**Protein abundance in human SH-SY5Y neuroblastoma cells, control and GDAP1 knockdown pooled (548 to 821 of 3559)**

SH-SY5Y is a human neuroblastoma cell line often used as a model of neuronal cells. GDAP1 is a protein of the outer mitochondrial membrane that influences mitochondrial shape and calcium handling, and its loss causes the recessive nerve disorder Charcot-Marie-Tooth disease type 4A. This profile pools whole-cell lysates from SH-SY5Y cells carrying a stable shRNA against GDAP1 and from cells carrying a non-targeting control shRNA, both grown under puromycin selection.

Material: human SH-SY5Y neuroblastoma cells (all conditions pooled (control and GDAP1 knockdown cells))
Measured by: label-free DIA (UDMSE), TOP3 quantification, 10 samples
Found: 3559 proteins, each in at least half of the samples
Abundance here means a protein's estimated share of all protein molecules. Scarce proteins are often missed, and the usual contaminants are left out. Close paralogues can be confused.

548. Ubiquitin-associated protein 2-like (UBAP2L) [0.052%]
549. Transformer-2 protein homolog beta (TRA2B) [0.052%]
550. Desmoplakin (DSP) [0.052%]
551. Cytochrome c oxidase subunit 4 isoform 1, mitochondrial (COX4I1) [0.052%]
552. Large ribosomal subunit protein eL24 (RPL24) [0.051%]
553. Cytochrome c oxidase subunit 6B1 (COX6B1) [0.051%]
554. Inosine-5'-monophosphate dehydrogenase 2 (IMPDH2) [0.051%]
555. Eukaryotic translation initiation factor 3 subunit D (EIF3D) [0.051%]
556. Nuclear mitotic apparatus protein 1 (NUMA1) [0.051%]
557. Dynein axonemal heavy chain 12 (DNAH12) [0.051%]
558. Non-selective voltage-gated ion channel VDAC3 (VDAC3) [0.051%]
559. Serine/arginine-rich splicing factor 7 (SRSF7) [0.051%]
560. Biliverdin reductase A (BLVRA) [0.051%]
561. Aminopeptidase B (RNPEP) [0.051%]
562. U1 small nuclear ribonucleoprotein A (SNRPA) [0.051%]
563. Cyclin-dependent kinase 1 (CDK1) [0.051%]
564. Heat shock protein 75 kDa, mitochondrial (TRAP1) [0.051%]
565. DnaJ homolog subfamily B member 11 (DNAJB11) [0.05%]
566. Coiled-coil domain-containing protein 171 (CCDC171) [0.05%]
567. Small ribosomal subunit protein uS13 (RPS18) [0.05%]
568. Peroxiredoxin-like 2A (PRXL2A) [0.05%]
569. Kinesin light chain 1 (KLC1) [0.05%]
570. Myosin regulatory light chain 12A (MYL12A) [0.05%]
571. Importin-5 (IPO5) [0.05%]
572. Glucose-6-phosphate 1-dehydrogenase (G6PD) [0.05%]
573. 26S proteasome non-ATPase regulatory subunit 3 (PSMD3) [0.05%]
574. Glutathione S-transferase Mu 3 (GSTM3) [0.05%]
575. Actin-related protein 2/3 complex subunit 2 (ARPC2) [0.05%]
576. NEDD8-conjugating enzyme Ubc12 (UBE2M) [0.05%]
577. Eukaryotic translation initiation factor 3 subunit L (EIF3L) [0.05%]
578. Myosin-14 (MYH14) [0.05%]
579. BolA-like protein 2 (BOLA2) [0.05%]
580. Chloride intracellular channel protein 4 (CLIC4) [0.05%]
581. NHP2-like protein 1 (SNU13) [0.05%]
582. Phosphoserine aminotransferase (PSAT1) [0.05%]
583. Isocitrate dehydrogenase [NADP] cytoplasmic (IDH1) [0.05%]
584. Amidophosphoribosyltransferase (PPAT) [0.05%]
585. Proteasomal ubiquitin receptor ADRM1 (ADRM1) [0.05%]
586. Enhancer of rudimentary homolog (ERH) [0.05%]
587. Insulin-like growth factor 2 mRNA-binding protein 3 (IGF2BP3) [0.049%]
588. Large ribosomal subunit protein eL38 (RPL38) [0.049%]
589. RNA-splicing ligase RtcB homolog (RTCB) [0.049%]
590. Vesicle-associated membrane protein 3 (VAMP3) [0.049%]
591. Barrier-to-autointegration factor (BANF1) [0.049%]
592. Protein S100-A11 (S100A11) [0.049%]
593. Dihydrolipoyllysine-residue succinyltransferase component of 2-oxoglutarate dehydrogenase complex, mitochondrial (DLST) [0.049%]
594. Xaa-Pro dipeptidase (PEPD) [0.049%]
595. Radixin (RDX) [0.049%]
596. B-cell receptor-associated protein 31 (BCAP31) [0.049%]
597. Stomatin-like protein 2, mitochondrial (STOML2) [0.049%]
598. Histone-binding protein RBBP4 (RBBP4) [0.048%]
599. Thyroglobulin (TG) [0.048%]
600. Probable ATP-dependent RNA helicase DDX17 (DDX17) [0.048%]
601. NADH dehydrogenase [ubiquinone] iron-sulfur protein 3, mitochondrial (NDUFS3) [0.048%]
602. Kynurenine--oxoglutarate transaminase 3 (KYAT3) [0.048%]
603. S-adenosylhomocysteine hydrolase-like protein 1 (AHCYL1) [0.048%]
604. Enoyl-CoA hydratase, mitochondrial (ECHS1) [0.048%]
605. Splicing factor U2AF 65 kDa subunit (U2AF2) [0.048%]
606. Phosphoglucomutase-1 (PGM1) [0.048%]
607. Eukaryotic translation initiation factor 4 gamma 1 (EIF4G1) [0.048%]
608. 26S proteasome non-ATPase regulatory subunit 6 (PSMD6) [0.048%]
609. Eukaryotic translation initiation factor 3 subunit B (EIF3B) [0.048%]
610. Serine/arginine-rich splicing factor 6 (SRSF6) [0.048%]
611. Actin-related protein 2/3 complex subunit 4 (ARPC4) [0.048%]
612. Dystrophin (DMD) [0.048%]
613. Coiled-coil-helix-coiled-coil-helix domain-containing protein 2 (CHCHD2) [0.048%]
614. Isoleucine--tRNA ligase, mitochondrial (IARS2) [0.048%]
615. Caldesmon (CALD1) [0.047%]
616. Sacsin (SACS) [0.047%]
617. Coiled-coil domain-containing protein 150 (CCDC150) [0.047%]
618. Coatomer subunit beta' (COPB2) [0.047%]
619. Copine-3 (CPNE3) [0.047%]
620. Eukaryotic translation initiation factor 4B (EIF4B) [0.047%]
621. Coiled-coil domain-containing protein 136 (CCDC136) [0.047%]
622. Small ribosomal subunit protein eS24 (RPS24) [0.047%]
623. Destrin (DSTN) [0.047%]
624. UBX domain-containing protein 1 (UBXN1) [0.047%]
625. Histone-lysine N-methyltransferase ASH1L (ASH1L) [0.047%]
626. Ras-related protein Rab-2A (RAB2A) [0.047%]
627. Serine/threonine-protein kinase MRCK gamma (CDC42BPG) [0.047%]
628. NAD(P)H-hydrate epimerase (NAXE) [0.047%]
629. BCL-6 corepressor (BCOR) [0.047%]
630. Peroxisomal multifunctional enzyme type 2 (HSD17B4) [0.047%]
631. Ubiquitin-conjugating enzyme E2 variant 1 (UBE2V1) [0.046%]
632. ATP-dependent RNA helicase DDX1 (DDX1) [0.046%]
633. Nebulin-related-anchoring protein (NRAP) [0.046%]
634. U1 small nuclear ribonucleoprotein C (SNRPC) [0.046%]
635. Small nuclear ribonucleoprotein Sm D3 (SNRPD3) [0.046%]
636. 26S proteasome non-ATPase regulatory subunit 2 (PSMD2) [0.046%]
637. Neurofilament medium polypeptide (NEFM) [0.046%]
638. V-type proton ATPase catalytic subunit A (ATP6V1A) [0.046%]
639. Fermitin family homolog 2 (FERMT2) [0.045%]
640. Myomegalin (PDE4DIP) [0.045%]
641. Coatomer subunit alpha (COPA) [0.045%]
642. Peptidyl-prolyl cis-trans isomerase F, mitochondrial (PPIF) [0.045%]
643. Myristoylated alanine-rich C-kinase substrate (MARCKS) [0.045%]
644. Casein kinase II subunit alpha (CSNK2A1) [0.045%]
645. Phosphatidate cytidylyltransferase 2 (CDS2) [0.045%]
646. Coiled-coil domain-containing protein 124 (CCDC124) [0.045%]
647. Nucleosome assembly protein 1-like 4 (NAP1L4) [0.045%]
648. Cytosol aminopeptidase (LAP3) [0.045%]
649. Histone H2B type 1-H (H2BC9) [0.045%, found in 9 of 10]
650. Splicing factor 3A subunit 3 (SF3A3) [0.045%]
651. Lamin-B2 (LMNB2) [0.045%]
652. Thrombospondin type-1 domain-containing protein 7A (THSD7A) [0.045%]
653. MICOS complex subunit MIC19 (CHCHD3) [0.045%]
654. Septin-9 (SEPTIN9) [0.045%]
655. Integrin beta-1 (ITGB1) [0.045%]
656. V-type proton ATPase 116 kDa subunit a 1 (ATP6V0A1) [0.045%]
657. Chromobox protein homolog 5 (CBX5) [0.045%]
658. Pyruvate dehydrogenase E1 component subunit alpha, somatic form, mitochondrial (PDHA1) [0.045%]
659. RNA-binding protein 39 (RBM39) [0.045%]
660. Eukaryotic peptide chain release factor subunit 1 (ETF1) [0.045%]
661. Solute carrier family 25 member 3 (SLC25A3) [0.045%]
662. DNA mismatch repair protein Msh6 (MSH6) [0.044%]
663. Threonine--tRNA ligase 1, cytoplasmic (TARS1) [0.044%]
664. S-phase kinase-associated protein 1 (SKP1) [0.044%]
665. DnaJ homolog subfamily A member 1 (DNAJA1) [0.044%]
666. Ornithine aminotransferase, mitochondrial (OAT) [0.044%]
667. Lysosome membrane protein 2 (SCARB2) [0.044%]
668. CTP synthase 1 (CTPS1) [0.044%]
669. Eukaryotic translation initiation factor 1A, X-chromosomal (EIF1AX) [0.044%]
670. Multifunctional protein CAD (CAD) [0.044%]
671. Poly(U)-binding-splicing factor PUF60 (PUF60) [0.044%]
672. Ras GTPase-activating protein-binding protein 1 (G3BP1) [0.044%]
673. Lysine-specific demethylase 5B (KDM5B) [0.044%]
674. Liprin-beta-1 (PPFIBP1) [0.044%]
675. Transmembrane protein 131-like (TMEM131L) [0.044%]
676. Thioredoxin-like protein 1 (TXNL1) [0.044%]
677. Vesicle-trafficking protein SEC22b (SEC22B) [0.044%]
678. SUMO-conjugating enzyme UBC9 (UBE2I) [0.044%]
679. Nucleolar protein 58 (NOP58) [0.044%]
680. Cell division control protein 42 homolog (CDC42) [0.044%]
681. Delta(3,5)-Delta(2,4)-dienoyl-CoA isomerase, mitochondrial (ECH1) [0.044%]
682. Leucine-rich repeat-containing protein 59 (LRRC59) [0.044%]
683. Parathymosin (PTMS) [0.044%]
684. Elongation factor 1-alpha 2 (EEF1A2) [0.043%]
685. Src substrate cortactin (CTTN) [0.043%]
686. Dynactin subunit 2 (DCTN2) [0.043%]
687. Ryanodine receptor 2 (RYR2) [0.043%]
688. DnaJ homolog subfamily C member 13 (DNAJC13) [0.043%]
689. Eukaryotic translation initiation factor 3 subunit I (EIF3I) [0.043%]
690. Small nuclear ribonucleoprotein Sm D1 (SNRPD1) [0.043%]
691. MYG1 exonuclease (MYG1) [0.043%]
692. Ubiquitin thioesterase OTUB1 (OTUB1) [0.043%]
693. Myosin light polypeptide 6 (MYL6) [0.043%]
694. ELAV-like protein 1 (ELAVL1) [0.043%]
695. Pericentrin (PCNT) [0.043%]
696. Ras-related C3 botulinum toxin substrate 2 (RAC2) [0.043%]
697. Extended synaptotagmin-1 (ESYT1) [0.043%]
698. Coatomer subunit beta (COPB1) [0.043%]
699. 116 kDa U5 small nuclear ribonucleoprotein component (EFTUD2) [0.043%]
700. Caprin-1 (CAPRIN1) [0.043%]
701. Splicing factor 3B subunit 1 (SF3B1) [0.042%]
702. Histone H1.0 (H1-0) [0.042%]
703. Methionine--tRNA ligase, cytoplasmic (MARS1) [0.042%]
704. Importin-13 (IPO13) [0.042%, found in 9 of 10]
705. Pyruvate dehydrogenase E1 component subunit beta, mitochondrial (PDHB) [0.042%]
706. Lon protease homolog, mitochondrial (LONP1) [0.042%]
707. Serpin B6 (SERPINB6) [0.042%]
708. Aminoacyl tRNA synthase complex-interacting multifunctional protein 1 (AIMP1) [0.042%]
709. Glial fibrillary acidic protein (GFAP) [0.042%]
710. Protein FAM186A (FAM186A) [0.042%]
711. NACHT, LRR and PYD domains-containing protein 5 (NLRP5) [0.042%]
712. Profilin-2 (PFN2) [0.042%]
713. Prefoldin subunit 3 (VBP1) [0.042%]
714. Catenin alpha-1 (CTNNA1) [0.042%]
715. Proteasome subunit alpha type-2 (PSMA2) [0.042%]
716. Vinculin (VCL) [0.042%]
717. ADP-ribosylation factor-like protein 3 (ARL3) [0.042%]
718. Ubiquitin-conjugating enzyme E2 K (UBE2K) [0.042%]
719. Aromatic-L-amino-acid decarboxylase (DDC) [0.042%]
720. Peroxiredoxin-4 (PRDX4) [0.041%]
721. Cyclin-dependent kinase 6 (CDK6) [0.041%]
722. Nebulin (NEB) [0.041%]
723. Aconitate hydratase, mitochondrial (ACO2) [0.041%]
724. Casein kinase II subunit beta (CSNK2B) [0.041%]
725. Intermembrane lipid transfer protein VPS13D (VPS13D) [0.041%]
726. Cytochrome c oxidase subunit 5B, mitochondrial (COX5B) [0.041%]
727. Histone deacetylase 2 (HDAC2) [0.041%]
728. ERO1-like protein alpha (ERO1A) [0.041%]
729. Golgin subfamily A member 4 (GOLGA4) [0.041%]
730. Electron transfer flavoprotein subunit alpha, mitochondrial (ETFA) [0.041%]
731. Sodium/potassium-transporting ATPase subunit beta-1 (ATP1B1) [0.041%]
732. Serine/arginine-rich splicing factor 5 (SRSF5) [0.041%]
733. Cilium assembly protein DZIP1L (DZIP1L) [0.041%]
734. RNA-binding protein EWS (EWSR1) [0.041%]
735. Cystathionine beta-synthase-like protein (CBSL) [0.041%]
736. UV excision repair protein RAD23 homolog B (RAD23B) [0.041%]
737. Ras-related protein Rab-10 (RAB10) [0.041%]
738. MAP7 domain-containing protein 3 (MAP7D3) [0.041%]
739. Small nuclear ribonucleoprotein F (SNRPF) [0.041%]
740. Obg-like ATPase 1 (OLA1) [0.041%]
741. ATP-binding cassette sub-family F member 1 (ABCF1) [0.041%]
742. Protein transport protein Sec61 subunit beta (SEC61B) [0.04%]
743. General vesicular transport factor p115 (USO1) [0.04%]
744. Pre-mRNA-processing factor 19 (PRPF19) [0.04%]
745. General transcription factor II-I (GTF2I) [0.04%]
746. GMP synthase [glutamine-hydrolyzing] (GMPS) [0.04%]
747. Inosine triphosphate pyrophosphatase (ITPA) [0.04%]
748. Vacuolar protein sorting-associated protein 35 (VPS35) [0.04%]
749. Collagen alpha-5(VI) chain (COL6A5) [0.04%]
750. DNA damage-binding protein 1 (DDB1) [0.04%]
751. Protein DEK (DEK) [0.04%]
752. Histone-lysine N-methyltransferase SETDB1 (SETDB1) [0.04%]
753. Ribonuclease inhibitor (RNH1) [0.04%]
754. Calponin-3 (CNN3) [0.04%]
755. Fructose-bisphosphate aldolase C (ALDOC) [0.04%]
756. Bcl-2-associated transcription factor 1 (BCLAF1) [0.04%]
757. Proteasome subunit alpha type-5 (PSMA5) [0.04%]
758. Thyroid hormone receptor-associated protein 3 (THRAP3) [0.04%]
759. Transmembrane ascorbate-dependent reductase CYB561 (CYB561) [0.04%]
760. Nucleolar protein 56 (NOP56) [0.04%]
761. Protein furry homolog (FRY) [0.04%]
762. Oxidized purine nucleoside triphosphate hydrolase (NUDT1) [0.04%]
763. CTTNBP2 N-terminal-like protein (CTTNBP2NL) [0.04%, found in 9 of 10]
764. Cytochrome b-c1 complex subunit 2, mitochondrial (UQCRC2) [0.039%]
765. Neuronal cell adhesion molecule (NRCAM) [0.039%]
766. DNA replication licensing factor MCM5 (MCM5) [0.039%]
767. Protein AHNAK2 (AHNAK2) [0.039%]
768. Tubulin beta-4A chain (TUBB4A) [0.039%]
769. Histone H1.3 (H1-3) [0.039%]
770. Eukaryotic translation initiation factor 3 subunit A (EIF3A) [0.039%]
771. Girdin (CCDC88A) [0.039%]
772. Unconventional myosin-IXb (MYO9B) [0.039%]
773. Spliceosome associated factor 3, U4/U6 recycling protein (SART3) [0.039%]
774. Histone-lysine N-methyltransferase 2C (KMT2C) [0.039%]
775. Cold shock domain-containing protein E1 (CSDE1) [0.039%]
776. Sodium/potassium-transporting ATPase subunit alpha-1 (ATP1A1) [0.039%]
777. Rapamycin-insensitive companion of mTOR (RICTOR) [0.039%]
778. Spectrin alpha chain, erythrocytic 1 (SPTA1) [0.039%]
779. Cytochrome c oxidase subunit 2 (MT-CO2) [0.039%]
780. ATP synthase F(1) complex subunit gamma, mitochondrial (ATP5F1C) [0.039%]
781. Guanine nucleotide-binding protein G(I)/G(S)/G(O) subunit gamma-8 (GNG8) [0.039%]
782. High mobility group protein B3 (HMGB3) [0.039%]
783. Pre-mRNA-processing-splicing factor 8 (PRPF8) [0.039%]
784. Eukaryotic translation initiation factor 5 (EIF5) [0.039%]
785. Melanoma-associated antigen D2 (MAGED2) [0.039%]
786. 26S proteasome non-ATPase regulatory subunit 13 (PSMD13) [0.039%]
787. RNA binding motif protein, X-linked-like-1 (RBMXL1) [0.039%]
788. RNA cytosine C(5)-methyltransferase NSUN2 (NSUN2) [0.039%]
789. Nucleobindin-2 (NUCB2) [0.039%]
790. Tripeptidyl-peptidase 2 (TPP2) [0.039%]
791. Mitochondrial import receptor subunit TOM22 homolog (TOMM22) [0.039%]
792. Protein arginine N-methyltransferase 5 (PRMT5) [0.039%]
793. Dihydropyrimidinase-related protein 1 (CRMP1) [0.039%]
794. Eukaryotic initiation factor 4A-III (EIF4A3) [0.038%]
795. Ubiquitin carboxyl-terminal hydrolase 14 (USP14) [0.038%]
796. Ras GTPase-activating-like protein IQGAP2 (IQGAP2) [0.038%]
797. Intermembrane lipid transfer protein VPS13A (VPS13A) [0.038%]
798. Cytoskeleton-associated protein 4 (CKAP4) [0.038%]
799. 3'(2'),5'-bisphosphate nucleotidase 1 (BPNT1) [0.038%]
800. Hexokinase-1 (HK1) [0.038%]
801. Signal recognition particle subunit SRP72 (SRP72) [0.038%]
802. CYFIP-related Rac1 interactor B (CYRIB) [0.038%]
803. RNA-binding protein with serine-rich domain 1 (RNPS1) [0.038%]
804. Valine--tRNA ligase (VARS1) [0.038%]
805. Splicing factor 3A subunit 1 (SF3A1) [0.038%]
806. Adenylosuccinate synthetase isozyme 2 (ADSS2) [0.038%]
807. Pre-mRNA-processing factor 6 (PRPF6) [0.038%]
808. Serine/threonine-protein phosphatase PP1-gamma catalytic subunit (PPP1CC) [0.038%]
809. Acidic leucine-rich nuclear phosphoprotein 32 family member B (ANP32B) [0.038%]
810. Reactive oxygen species modulator 1 (ROMO1) [0.038%]
811. Ribosomal L1 domain-containing protein 1 (RSL1D1) [0.038%]
812. Protein NipSnap homolog 1 (NIPSNAP1) [0.038%]
813. Hypoxanthine-guanine phosphoribosyltransferase (HPRT1) [0.038%]
814. Cystatin-B (CSTB) [0.038%]
815. ATP synthase peripheral stalk subunit d, mitochondrial (ATP5PD) [0.038%]
816. Histidine--tRNA ligase, cytoplasmic (HARS1) [0.038%]
817. N-alpha-acetyltransferase 15, NatA auxiliary subunit (NAA15) [0.038%]
818. Fibrous sheath-interacting protein 2 (FSIP2) [0.037%]
819. Large ribosomal subunit protein eL42 (RPL36A) [0.037%]
820. Aspartate aminotransferase, cytoplasmic (GOT1) [0.037%]
821. Ras GTPase-activating-like protein IQGAP3 (IQGAP3) [0.037%]